## CAH9 – Carbonic anhydrase, Drosophila melanogaster [Q9VB76]

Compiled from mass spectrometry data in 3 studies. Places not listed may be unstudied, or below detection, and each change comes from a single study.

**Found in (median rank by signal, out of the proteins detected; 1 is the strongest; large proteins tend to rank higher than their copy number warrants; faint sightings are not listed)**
• trachea | no. 40 of 700 (1 study)
• prepupa | no. 1600 of 6900 (1 study)
• larva | no. 2200 of 5100 (2 studies, 1900 to 2500)